Title: akr1a1a (Aldo-keto reductase family 1 member A1-A), Danio rerio

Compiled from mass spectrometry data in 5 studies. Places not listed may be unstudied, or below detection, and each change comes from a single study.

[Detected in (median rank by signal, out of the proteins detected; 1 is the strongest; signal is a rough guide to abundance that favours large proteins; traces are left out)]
liver | rank 310 of 3000 (2 studies, 280 to 340)
gut | rank 160 of 480 (1 study)
gastrointestinal tract | rank 620 of 1700 (1 study)
embryo | rank 3900 of 7700 (1 study)